Mus musculus Diphthamide biosynthesis protein 3 (Dph3)

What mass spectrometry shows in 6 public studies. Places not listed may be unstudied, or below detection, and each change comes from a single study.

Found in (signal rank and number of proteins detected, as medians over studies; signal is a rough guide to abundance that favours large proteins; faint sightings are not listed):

- heart; no. 2900 of 4700 (3 studies, 1600 to 3000)

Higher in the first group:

- 24 h of epiblast-like cell induction vs untreated [mouse embryonic stem cells (E14TG2a) differentiated towards epiblast-like cells]: 1.6-fold (n=4)
- 48 h of epiblast-like cell induction vs untreated [mouse embryonic stem cells (E14TG2a) differentiated towards epiblast-like cells]: 2-fold (n=4)

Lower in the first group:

- 24 h 2D culture of primary hepatocytes vs whole liver [primary hepatocytes isolated from liver of adult male C57BL/6NTac mice and 2D-cultured vs liver of adult male C57BL/6NTac mice]: 2.7-fold (n=8)
- Pkp2 conditional knockout vs control [right ventricle of mice]: 1.6-fold (n=5)